# Transcription initiation factor IIF subunit alpha-like protein (CTHT_0029340), Chaetomium thermophilum [G0S846]

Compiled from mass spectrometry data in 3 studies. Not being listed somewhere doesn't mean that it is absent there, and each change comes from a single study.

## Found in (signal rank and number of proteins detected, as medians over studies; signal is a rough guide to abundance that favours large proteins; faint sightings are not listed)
  cultured cells — rank 840 of 5000 (1 study)
  mycelium — rank 2400 of 3700 (1 study)

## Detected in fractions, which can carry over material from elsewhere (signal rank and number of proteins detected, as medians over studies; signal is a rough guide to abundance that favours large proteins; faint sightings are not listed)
  cultured cells, high-molecular-weight SEC fractions — rank 580 of 3000 (1 study)